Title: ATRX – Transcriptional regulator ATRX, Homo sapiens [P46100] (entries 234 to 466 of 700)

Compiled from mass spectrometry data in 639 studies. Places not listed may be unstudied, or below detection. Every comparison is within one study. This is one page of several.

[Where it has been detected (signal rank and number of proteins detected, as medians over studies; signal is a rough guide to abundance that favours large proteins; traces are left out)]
- pancreatic tumor  rank 3000 of 8200 (2 studies, 2400 to 3500)
- THP-1 macrophages  rank 2500 of 5500 (3 studies, 560 to 3000)
- U251 cells  rank 2700 of 6600 (2 studies, 1800 to 3600)
- SNU-C5 cells  rank 3000 of 8000 (1 study)
- HEK293 cells  rank 2800 of 7200 (23 studies, middle half 1600 to 3700)
- Caco-2 cells  rank 2800 of 6800 (3 studies, 2600 to 3600)
- HMC3 cells  rank 3000 of 8100 (2 studies, 2400 to 3600)
- Capan-2 cells  rank 2300 of 4900 (1 study)
- iPSC-derived microglia  rank 2800 of 6700 (2 studies, 1500 to 4000)
- 293T cells (Homo sapiens with Severe acute respiratory syndrome coronavirus 2)  rank 2900 of 7600 (1 study)
- HaCaT cells  rank 2800 of 7100 (4 studies, 890 to 4100)
- 293T cells  rank 3000 of 7600 (1 study)
- HEK293T cells  rank 2600 of 5800 (27 studies, middle half 2100 to 3700)
- pericytes  rank 2700 of 6500 (1 study)
- neural stem cell spheroids  rank 1800 of 2600 (1 study)
- Kasumi-1 cells  rank 2400 of 5000 (2 studies, 2400 to 2500)
- HCT116 cells  rank 2700 of 6100 (20 studies, middle half 2100 to 3000)
- Jurkat cells  rank 2900 of 7000 (8 studies, middle half 2100 to 3500)
- Merkel cell carcinoma xenograft tumor (Homo sapiens with Mus musculus)  rank 3600 of 11000 (1 study)
- iPS cells  rank 2300 of 4300 (3 studies, 2200 to 3600)
- PNT1A cells  rank 2500 of 5300 (1 study)
- ME-1 cells  rank 2600 of 5800 (1 study)
- RH36 cells  rank 2300 of 4300 (1 study)
- frontal lobe  rank 1900 of 2900 (1 study)
- Caco-2 cells (Homo sapiens with Severe acute respiratory syndrome coronavirus 2)  rank 2500 of 5200 (3 studies, 1700 to 3200)
- lung  rank 3500 of 9800 (2 studies, 2800 to 4200)
- OVCAR-3 cells  rank 3300 of 8700 (2 studies, 2400 to 4200)
- PC-3 and PC-3M cells  rank 1800 of 2600 (1 study)
- MM.1S cells  rank 2800 of 6400 (4 studies, 800 to 3700)
- MD55A3 cells  rank 3100 of 7700 (1 study)
- lung tumor  rank 2900 of 6600 (3 studies, 2200 to 4500)
- C-28/I2 cells  rank 2200 of 3800 (1 study)
- colorectal cancer organoids  rank 2900 of 6300 (2 studies, 2000 to 3700)
- glioblastoma stem cells  rank 1900 of 2900 (2 studies, 1500 to 2400)
- liver sinusoidal endothelial cells  rank 3000 of 6800 (1 study)
- OPM-2 cells  rank 3300 of 8100 (1 study)
- iPSC-derived neurons  rank 3000 of 6800 (6 studies, 1400 to 3900)
- K562 cells  rank 3100 of 7400 (8 studies, middle half 2400 to 3800)
- cerebral organoids  rank 2900 of 6500 (6 studies, 2200 to 4000)
- DAOY cells  rank 3100 of 7000 (1 study)
- telencephalic organoids  rank 2800 of 5900 (1 study)
- IMR-32 cells  rank 2100 of 3200 (1 study)
- iPSC-derived cardiomyocytes  rank 2900 of 6200 (5 studies, 1900 to 3800)
- SK-N-BE(2) cells  rank 3000 of 6600 (2 studies, 1600 to 4300)
- Ewing sarcoma cells  rank 3200 of 7300 (1 study)
- HPNE cells  rank 2600 of 4900 (1 study)
- differentiated neurons  rank 2100 of 3200 (1 study)
- Huh7 cells  rank 3200 of 7400 (7 studies, 1600 to 4300)
- Calu-3 cells  rank 3200 of 7400 (2 studies, 1800 to 4600)
- dentate gyrus  rank 2600 of 4900 (1 study)
- hippocampal graft (Homo sapiens with Mus musculus)  rank 3300 of 7600 (1 study)
- MM6 cells  rank 2900 of 5900 (1 study)
- cholangiocytes  rank 3200 of 7500 (1 study)
- OCI-AML3 cells  rank 2900 of 6000 (1 study)
- SK-OV-3 cells  rank 2400 of 3900 (1 study)
- prostate cancer cells  rank 3500 of 8400 (2 studies, 2700 to 4300)
- KG-1a cells  rank 2900 of 6000 (1 study)
- prefrontal cortex  rank 3500 of 8500 (1 study)
- ML-2 cells  rank 2900 of 5800 (1 study)
- PLB-985 cells  rank 3000 of 5900 (1 study)
- BT-474 cells  rank 3000 of 5800 (4 studies, 1100 to 4000)
- neuroepithelial stem cells  rank 2200 of 3200 (1 study)
- pleura  rank 2900 of 5500 (1 study)
- Mono-Mac-6 cells  rank 3000 of 6000 (1 study)
- LOUCY cells  rank 2400 of 3600 (1 study)
- HSMM-C3 cells  rank 2500 of 4100 (1 study)
- choroid plexus organoids  rank 3100 of 6300 (1 study)
- BeWo b30 cells  rank 2500 of 4000 (1 study)
- A375R cells  rank 3000 of 5600 (1 study)
- KG-1 cells  rank 3100 of 6000 (1 study)
- aortic smooth muscle cells  rank 2900 of 5300 (1 study)
- brain microvascular endothelial cells  rank 3200 of 6500 (2 studies, 2700 to 3700)
- nasal mucosa  rank 2500 of 4000 (1 study)
- A375 cells  rank 3100 of 6100 (11 studies, middle half 2800 to 3500)
- HUVEC  rank 3500 of 7500 (4 studies, 1700 to 4300)
- patient-derived glioblastoma cells  rank 2600 of 4100 (1 study)
- CD4+CCR6+ T cells  rank 2800 of 5000 (1 study)
- cardiac organoids  rank 3300 of 6600 (1 study)
- ovarian tumor  rank 3300 of 6800 (2 studies, 3200 to 3500)
- KGN cells  rank 2600 of 4100 (1 study)
- HL-60 cells  rank 3000 of 5500 (2 studies, 2800 to 3200)
- low-grade serous ovarian carcinoma cell lines  rank 3000 of 5500 (1 study)
- EOL-1 cells  rank 3100 of 5900 (1 study)
- stem cell-derived islets  rank 2800 of 4700 (1 study)
- RD cells  rank 3600 of 7700 (2 studies, 2800 to 4300)
- skin-derived mast cells  rank 2600 of 4100 (1 study)
- EA.hy926 cells  rank 3600 of 7900 (2 studies, 2700 to 4500)
- MCF10A cells  rank 3500 of 7200 (5 studies, 1700 to 4400)
- trophoblast stem cells  rank 2700 of 4400 (1 study)
- luminal progenitor cells  rank 3200 of 5800 (1 study)
- OCI-AML2 cells  rank 3300 of 6100 (1 study)
- RS4;11 cells  rank 3200 of 5800 (1 study)
- OCI-AML5 cells  rank 3200 of 5900 (1 study)
- SKM-1 cells  rank 3200 of 6000 (1 study)
- mobilized peripheral blood CD34+ cells  rank 3800 of 8300 (1 study)
- A549-ACE2 cells  rank 3200 of 5700 (3 studies, 400 to 3900)
- HCT-15 cells  rank 3200 of 5900 (2 studies, 2900 to 3500)
- BE(2)-C cells  rank 3700 of 7400 (1 study)
- SiHa cells (Homo sapiens with Human papillomavirus type 16)  rank 2700 of 3900 (1 study)
- 143B cells  rank 2900 of 4500 (1 study)
- NT2-D1 cells  rank 3000 of 4800 (1 study)
- SW1463 cells  rank 4000 of 8600 (1 study)
- stem cell-derived cardiomyocyte aggregates  rank 2700 of 4000 (1 study)
- SD-1 cells  rank 3300 of 5700 (1 study)
- HPAC cells  rank 3400 of 6100 (1 study)
- NCI-H292 cells  rank 3400 of 6000 (1 study)
- mammary epithelial and breast cancer cell lines  rank 2900 of 4300 (1 study)
- myotubes  rank 3000 of 4800 (1 study)
- OE33 cells  rank 3000 of 4600 (2 studies, 2400 to 3600)
- MEG-01 cells  rank 3800 of 7400 (1 study)
- organotypic epidermis  rank 3600 of 6700 (1 study)
- PANC-1 cells  rank 3800 of 7200 (4 studies, 1800 to 4500)
- tonsil  rank 3100 of 5000 (1 study)
- iPSC-derived cardiomyocyte differentiation culture  rank 2900 of 4400 (1 study)
- iPSC-derived astrocytes  rank 3700 of 6900 (3 studies, 1900 to 4400)
- heart left ventricle  rank 3300 of 5500 (3 studies, 1600 to 5200)
- U-87 MG cells  rank 4000 of 7900 (2 studies, 3300 to 4700)
- SNU-387 cells  rank 3600 of 6300 (2 studies, 1800 to 5400)
- trophectoderm-like cells  rank 4200 of 8600 (1 study)
- LPS141 cells  rank 3700 of 6600 (1 study)
- pancreatic islets  rank 3500 of 5800 (2 studies, 2700 to 4300)
- dermal fibroblasts  rank 3600 of 6200 (4 studies, 3200 to 5200)
- melanoma  rank 4000 of 7400 (2 studies, 3400 to 4500)
- pluripotent stem cells  rank 3500 of 5600 (1 study)
- DLD-1 cells  rank 4400 of 8900 (3 studies, 1200 to 4900)
- dermal lymphatic endothelial cells  rank 3200 of 4600 (1 study)
- anterior lens capsule  rank 3500 of 5500 (1 study)
- HFF-1 cells  rank 4000 of 7200 (2 studies, 3600 to 4400)
- AML blasts  rank 3600 of 5800 (2 studies, 3200 to 4000)
- placenta barrier model  rank 4000 of 7000 (1 study)
- BT40 cells  rank 3200 of 4600 (1 study)
- GP2d cells  rank 3900 of 6700 (1 study)
- UT-7 cells  rank 3600 of 5900 (1 study)
- neural stem cells  rank 4300 of 8400 (2 studies, 2900 to 5800)
- cancer-associated fibroblasts  rank 3900 of 6700 (2 studies, 3300 to 4400)
- BJ-5ta cells  rank 3800 of 6400 (1 study)
- pancreas  rank 3800 of 6200 (1 study)
- enteroids  rank 3800 of 6300 (1 study)
- MelJuSo cells  rank 3900 of 6700 (1 study)
- MOLM-13 cells  rank 4200 of 7600 (2 studies, 3300 to 5000)
- THP-1 cells (Homo sapiens with Semliki Forest virus)  rank 3400 of 4900 (1 study)
- brain  rank 3800 of 6300 (1 study)
- blood neutrophils  rank 3400 of 5000 (1 study)
- iPSC-derived dopaminergic neurons  rank 4500 of 8800 (1 study)
- A2780 cells  rank 4200 of 7600 (2 studies, 3200 to 5300)
- MV4-11 cells  rank 4000 of 6700 (3 studies, 3100 to 4400)
- testis  rank 3700 of 5700 (1 study)
- AMO-1 cells  rank 3600 of 5300 (1 study)
- prostate cancer organoids  rank 4200 of 7100 (1 study)
- iPSC-derived myoblasts  rank 3800 of 5700 (1 study)
- kidney endothelial cells  rank 4600 of 8500 (1 study)
- lung endothelial cells  rank 4600 of 8500 (1 study)
- leukemic stem/progenitor cells  rank 4400 of 7800 (1 study)
- lymphoma cell lines  rank 4800 of 9100 (1 study)
- adrenal gland  rank 4200 of 6900 (2 studies, 4100 to 4300)
- T cells  rank 3700 of 5400 (1 study)
- tumor pericytes  rank 3800 of 5600 (1 study)
- SCaBER cells  rank 3700 of 5400 (1 study)
- aortic endothelial cells  rank 4700 of 8600 (1 study)
- brain endothelial cells  rank 4800 of 8500 (1 study)
- OECM-1 cells  rank 4200 of 6700 (1 study)
- hepatic stellate cells  rank 4100 of 6400 (1 study)
- colon cancer cells  rank 4000 of 6100 (1 study)
- HUVEC-CS cells  rank 4000 of 5900 (1 study)
- OV81.2 cells  rank 4400 of 7200 (1 study)
- AC16 cells  rank 4200 of 6500 (2 studies)
- KM12SM cells  rank 4300 of 6700 (1 study)
- glioblastoma cells  rank 4400 of 7200 (3 studies, 1000 to 5300)
- HEK293 Flp-In cells  rank 4800 of 8400 (1 study)
- umbilical vein endothelial cells  rank 4000 of 5900 (3 studies, 3500 to 4400)
- cardiac endothelial cells  rank 4800 of 8400 (1 study)
- Flp-In 293 cells  rank 4600 of 7700 (1 study)
- KM12 cells  rank 4300 of 6700 (1 study)
- colon organoids  rank 4600 of 7500 (1 study)
- esophagus  rank 4200 of 6000 (1 study)
- SKOV3-IP1 cells  rank 4300 of 6300 (1 study)
- LP-1 cells  rank 4900 of 8100 (1 study)
- endothelial colony forming cells  rank 4900 of 8300 (1 study)
- CD8+ CAR-T cells  rank 4300 of 6400 (1 study)
- MFM223 and MDA-MB-231 cells  rank 4500 of 6900 (1 study)
- H441 cells  rank 4900 of 7700 (2 studies)
- head and neck squamous cell carcinoma tumor  rank 5400 of 9200 (1 study)
- mesangial cells  rank 4700 of 6800 (1 study)
- liver endothelial cells  rank 5200 of 8400 (1 study)
- blood outgrowth endothelial cells  rank 5200 of 8300 (1 study)
- microglia  rank 5000 of 7200 (1 study)
- iPSC-derived macrophages  rank 5600 of 9100 (1 study)

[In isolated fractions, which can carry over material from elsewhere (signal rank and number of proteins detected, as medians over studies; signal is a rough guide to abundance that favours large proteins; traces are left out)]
- RPE1 cells, chromatin  rank 69 of 4600 (1 study)
- Huh7 cells, nucleus  rank 130 of 4200 (1 study)
- fibroblasts, nucleus (Homo sapiens with Murine respirovirus)  rank 470 of 6600 (1 study)
- fibroblasts, nucleus  rank 480 of 6600 (1 study)
- HEK293 cells, nucleoplasm  rank 400 of 3400 (1 study)
- KBM-7 cells, chromatin  rank 530 of 3200 (1 study)
- HEK293 cells, chromatin  rank 680 of 4500 (1 study)
- HCT116 cells, nucleus  rank 640 of 2700 (1 study)
- PC-3 cells, membranes  rank 860 of 4600 (1 study)
- naive pluripotent stem cells, chromatin  rank 1700 of 5600 (1 study)
- Huh7 cells, cytoplasm  rank 1700 of 5700 (1 study)

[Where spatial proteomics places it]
- nucleus  NCI-H1568 cells, NCI-H1975 cells, NCI-H2009 cells, NCI-H727 cells, Flp-In 293 cells, liver, HEK293 cells, SGBS adipocytes, SGBS preadipocytes
- nucleus, including speckles  HCC827 cells, MCF7 cells, NCI-H322 cells, U251 cells

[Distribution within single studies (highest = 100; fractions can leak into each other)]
- HCC1187 cells 100, MCF7 cells 79, HCC1569 cells 79, HCC70 cells 64, down to HCC1937 cells 51
- MDA-MB-157 cells 100, MCF7 cells 86, SUM149PT cells 76, HCC1143 cells 65, down to CAL-51 cells 44
- HT-29 cells 100, induced pluripotent stem cells 94, RKO cells 55
- embryonic stem cells 100, embryoid bodies 97, foreskin fibroblasts 56
- SET-2 cells 100, Kasumi-1 cells 98, SIG-M5 cells 91, NB4 cells 90, down to PL-21 cells 19
- RPMI-7951 cells 100, A375 cells 46, SH-4 cells 45, SK-MEL-1 cells 38, down to SK-MEL-3 cells 22
- TT cells 100, KYSE-270 cells 88, COR-L24 cells 77, SU.86.86 cells 43
- HCT116 cells 100, RPE1 cells 96, HEK293T cells 96, U2OS cells 18
- BLM cells 100, MCF7 cells 72, A431 cells 64, NCI-H1975 cells 64, down to K562 cells 11
- Panc 10.05 cells 100, MIA PaCa-2 cells 61, AsPC-1 cells 41, PANC-1 cells 35, down to HPAC cells 13
- LNCaP cells 100, GAMG cells 89, A549 cells 73, HEK293 cells 62, down to U2OS cells 3
- fractions of neural stem cells: nucleus 100, whole 12, cytosol 8

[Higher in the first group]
- migrasomes purified from human 786-O renal carcinoma cells | ITM2B knockdown vs control | 1.7× (n=3)
- primary human brain astrocytes cultured from healthy cortical tissue | HIV-1 and SARS-CoV-2 co-infection vs mock | 1.4× (n=3)
- colorectal carcinoma tissue vs colorectal adenoma tissue | colorectal cancer vs adenoma | 2.1× (n=30)
- cultured human cells (FamC set) | Torin plus CK2 inhibitor vs Torin alone | 1.3× (n=4)
- microdissected parenchymal regions of pancreas from pancreatic ductal adenocarcinoma patients | neoplastic parenchyma vs histologically healthy acinar parenchyma | 2.6× (n=9)
- crude chromatin fraction of human HEK293 cells | heat shock vs control | 2.4× (n=3)
- crude chromatin fraction of human HEK293 cells | heat shock followed by recovery vs control | 1.8× (n=3)
- human HEK293 cells | MRPS27 knockout vs wild type | 2.1× (n=4)
- NP-40-soluble fraction of human IMR90 lung fibroblasts | replicative senescent vs proliferative, both ATP-supplemented | 1.6× (n=4)
- human hiPSC-derived Ngn2-induced neurons vs human hiPSCs | Ngn2-induced neurons (18 days) vs hiPSCs | 2.5× (n=2)
- human iPSC-derived cells carrying doxycycline-inducible NGN2, cultured feeder-free | day 7 of neuronal induction vs undifferentiated iPSCs | 1.9× (n=3)
- human iPSC-derived cells carrying doxycycline-inducible NGN2, cultured feeder-free | day 14 of neuronal induction vs undifferentiated iPSCs | 1.7× (n=3)
- human induced pluripotent stem cells 201B7 vs human dermal fibroblasts HDF1388 in culture | iPSC 201B7 vs parental dermal fibroblasts | 1.7× (n=3)
- small extracellular vesicles from the supernatant of human iPSC-derived astrocytes | JC polyomavirus infection (day 21) vs mock infection | 2.2× (n=4)
- human KOLF2.1J iPSCs differentiated into neurons in culture | day 7 of neuronal differentiation vs undifferentiated iPSCs | 1.6× (n=5)
- human NGN3-inducible iPSC-derived neurons (NGN3m line) differentiated in culture | day 5 vs day 0 of doxycycline-induced NGN3 differentiation | 1.7× (n=3)
- early-stage non-small cell lung cancer tumours | large cell neuroendocrine carcinoma vs adenocarcinoma | 1.5× (n=10)
- human MDA-MB-231 breast cancer cells | NEDD4 siRNA knockdown vs control siRNA | 1.4× (n=3)
- human PC3 prostate cancer cells vs human RWPE-1 benign prostate epithelial cells | PC3 prostate cancer cells vs benign RWPE-1 cells, both in MEM | 1.7× (n=3)
- human ReNcell neural stem cells differentiated into neurons | day 3 vs day 0 of neuronal induction, 2D culture | 1.4× (n=2)
- human SKOV3-IP1 ovarian cancer cells | 500 nM decitabine vs untreated | 2× (n=3)